# 15-oxoprostaglandin 13-reductase (PTGR2) in Gallus gallus

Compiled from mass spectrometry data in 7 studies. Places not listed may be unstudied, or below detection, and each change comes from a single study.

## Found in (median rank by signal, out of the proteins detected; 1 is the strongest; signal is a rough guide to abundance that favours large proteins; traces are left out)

liver: rank 1500 of 5300 (1 study)
midbrain: rank 1600 of 5800 (1 study)
bursa of Fabricius (Gallus gallus with Reticuloendotheliosis virus): rank 1600 of 5600 (1 study)
chondrogenic micromass culture: rank 2200 of 5900 (1 study)
DT40 cells: rank 2500 of 5100 (2 studies, 2100 to 2800)
brain: rank 2900 of 6300 (1 study)

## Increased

day 15 vs day 1 of chondrogenic culture, in chondrogenic micromass cultures from chicken embryonic limb bud chondroprogenitor cells: 1.9x (n=3)
day 6 vs day 1 of chondrogenic culture, in chondrogenic micromass cultures from chicken embryonic limb bud chondroprogenitor cells: 2.6x (n=3)